# Drosophila melanogaster Small ribosomal subunit protein eS8 (RpS8)

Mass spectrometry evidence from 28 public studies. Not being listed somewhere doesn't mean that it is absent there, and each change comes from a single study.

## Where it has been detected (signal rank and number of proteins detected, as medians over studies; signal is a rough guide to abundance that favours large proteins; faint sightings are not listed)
testis: rank 38 of 5700 (1 study)
prepupa: rank 120 of 6900 (1 study)
male accessory gland: rank 62 of 1500 (1 study)
S2 cells: rank 60 of 1400 (1 study)
larva: rank 150 of 5100 (2 studies, 90 to 210)
midgut: rank 93 of 1400 (3 studies, 93 to 140)
S2R+ cells: rank 160 of 4200 (1 study)
S2 cells (Drosophila melanogaster with Cricket paralysis virus): rank 86 of 750 (2 studies, 76 to 97)
trachea: rank 110 of 700 (1 study)
flight muscle: rank 200 of 2200 (1 study)
head: rank 400 of 4600 (4 studies, 220 to 710)
female reproductive tract: rank 250 of 1700 (1 study)
embryo: rank 260 of 1600 (1 study)
whole body: rank 400 of 3100 (3 studies, 180 to 530)
preblastoderm embryo extract: rank 470 of 2500 (1 study)

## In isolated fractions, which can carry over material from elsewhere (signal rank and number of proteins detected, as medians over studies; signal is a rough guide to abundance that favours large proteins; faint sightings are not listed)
L2-4 cells, soluble nuclear extract: rank 8 of 3800 (1 study)
L2-4 cells, membranes: rank 12 of 3900 (1 study)
L2-4 cells, cytoplasm: rank 15 of 3300 (1 study)
embryo, nucleus: rank 18 of 3600 (1 study)
L2-4 cells, final pellet: rank 20 of 3300 (1 study)
L2-4 cells, chromatin: rank 32 of 3400 (1 study)
S2 cells, lipid droplets: rank 52 of 4100 (1 study)
embryo, nuclear matrix: rank 44 of 1300 (1 study)
ovarian somatic cells, chromatin: rank 56 of 690 (1 study)
Kc167 cells, nucleus: rank 170 of 3600 (1 study)
brain, mitochondria: rank 280 of 2000 (1 study)

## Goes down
fat body of third instar Drosophila melanogaster larvae; POLγ exonuclease-deficient mtDNA mutator vs tamas wild-type control: 1.5-fold (n=4)
dissected guts of adult female Drosophila melanogaster; P. entomophila infection (16 h) vs uninfected: 1.8-fold (n=5)
heads of adult Drosophila melanogaster; lgl mutant vs wild type, at 18 h: 2.2-fold (n=3)